## RNF219 (ring finger protein 219) in Homo sapiens [GENCDS_ENST00000282003.6]

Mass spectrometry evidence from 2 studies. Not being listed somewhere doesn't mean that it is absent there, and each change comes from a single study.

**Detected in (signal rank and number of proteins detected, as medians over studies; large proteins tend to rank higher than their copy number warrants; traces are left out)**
• NALM-6 cells [no. 2400 of 8100 (1 study)]
• K562 cells [no. 3900 of 8100 (1 study)]

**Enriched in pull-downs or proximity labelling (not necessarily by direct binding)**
• BioID2-CLUH vs GFP-BioID2 — streptavidin pull-downs of biotinylated proteins from human HCT116 cells — 2.2x (n=3)